5566973 – Diadenosine tetraphosphate synthetase, Aedes aegypti [Q178X7]

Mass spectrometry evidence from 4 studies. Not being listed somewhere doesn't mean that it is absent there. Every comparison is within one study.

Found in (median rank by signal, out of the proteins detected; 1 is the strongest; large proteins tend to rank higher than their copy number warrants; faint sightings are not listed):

- testis (Aedes aegypti with Wolbachia pipientis)  no. 320 of 2400 (1 study)
- Aag-2 cells  no. 250 of 1400 (1 study)
- Aag-2 cells (Aedes aegypti with Chikungunya virus)  no. 280 of 1300 (1 study)
- midgut  no. 440 of 2900 (1 study)
- adult female  no. 190 of 450 (1 study)
- larva  no. 350 of 860 (1 study)
- embryo (Aedes aegypti with Wolbachia pipientis)  no. 450 of 1000 (1 study)